TG 51:0

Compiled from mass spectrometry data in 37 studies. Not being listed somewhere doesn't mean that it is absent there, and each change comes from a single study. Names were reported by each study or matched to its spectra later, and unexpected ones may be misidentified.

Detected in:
- blood plasma (Homo sapiens): 8 studies
- liver (Mus musculus): 4 studies
- feces (Homo sapiens): 3 studies
- blood plasma (Mus musculus): 3 studies
- subcutaneous adipose tissue (Homo sapiens): 2 studies
- visceral adipose tissue (Homo sapiens): 2 studies
- cecal contents (Mus musculus): 2 studies
- blood plasma (Rattus norvegicus): 2 studies
- blood plasma (Canis lupus familiaris): 1 study
- blood serum (Homo sapiens): 1 study
- adipocytes (Homo sapiens): 1 study
- liver (Homo sapiens): 1 study
- 22Rv1 cells (Homo sapiens): 1 study
- thyroid (Homo sapiens): 1 study
- Hep3B cells (Homo sapiens): 1 study
- HT-1080 cells (Homo sapiens): 1 study
- cecum (Mus musculus): 1 study
- cecum (Mus musculus with Bacteroides thetaiotaomicron): 1 study
- inguinal adipose tissue (Mus musculus): 1 study
- perigonadal adipose tissue (Mus musculus): 1 study
- heart ventricle (Mus musculus): 1 study
- cerebral cortex (Mus musculus): 1 study
- feces (Mus musculus): 1 study
- CD4+ T cells (Mus musculus): 1 study
- portal vein plasma (Mus musculus): 1 study
- supraspinatus muscle (Rattus norvegicus): 1 study
- blood serum (Rattus norvegicus): 1 study
- gastrocnemius muscle (Rattus norvegicus): 1 study
- heart (Rattus norvegicus): 1 study
- kidney (Rattus norvegicus): 1 study
- lung (Rattus norvegicus): 1 study
- liver (Rattus norvegicus): 1 study
- feces (microbial community with Homo sapiens): 1 study

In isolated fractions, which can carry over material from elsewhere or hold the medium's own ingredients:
- skeletal muscle, mitochondria (Homo sapiens): 1 study
- kidney cortex, mitochondria (Rattus norvegicus): 1 study
- cultured cells, culture medium (Veillonella parvula): 1 study

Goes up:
- blood plasma of healthy adult volunteers | enteral nutrition diet vs omnivore diet, day 5 | 2.8x (n=9)
- blood plasma of adult male FVB/NJ mice | streptozotocin-induced diabetes (16 weeks) vs non-diabetic vehicle | 5x (n=6)
- cecal contents of 129S1/SvImJ mice | high-fat diet (placebo water) vs chow diet | 4.6x (n=4)
- cecal contents of 129S6/SvEvTac mice | high-fat diet (placebo water) vs chow diet | 4.9x (n=4)
- cecal contents of C57BL/6J mice | high-fat diet (placebo water) vs chow diet | 6.7x (n=3)
- ventricles of 26-week-old female mice | alkylglycerol diet vs standard chow, in dilated cardiomyopathy | 1.7x (n=7)
- ventricles of 26-week-old female mice | alkylglycerol diet vs standard chow, in non-transgenic mice | 1.8x (n=11)

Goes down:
- blood plasma of healthy adult volunteers | vegan diet vs omnivore diet, day 5 | 26x (n=9)
- blood plasma of 26-week-old male mice | alkylglycerol diet vs standard chow, in dilated cardiomyopathy | 1.5x (n=8)
- in vitro differentiated CD4+ T cells from wild-type C57BL/6 mice | Th17 conditions vs no added cytokines, wild type | 2.2x (n=3)
- cecal contents of C57BL/6J mice | metronidazole vs placebo, both on high-fat diet | 9.7x (n=4)
- cecal contents of C57BL/6J mice | vancomycin vs placebo, both on high-fat diet | 17x (n=4)
- stool of healthy adult volunteers | vegan diet vs omnivore diet | 17x (n=8)
- human Hep3B cells expressing wild-type PNPLA3 | oleic acid (24 h) vs basal medium, in wild-type PNPLA3 cells | 2.3x (n=12)
- human Hep3B cells expressing PNPLA3(I148M) | oleic acid (24 h) vs basal medium, in PNPLA3(I148M) cells | 1.7x (n=12)
- left supraspinatus muscle of rats | 60 days after rotator cuff tear vs before tear | 3.6x (n=5)
- white adipose tissue of adult male F344 rats | 8 weeks of endurance training vs sedentary control | 1.8x (n=5)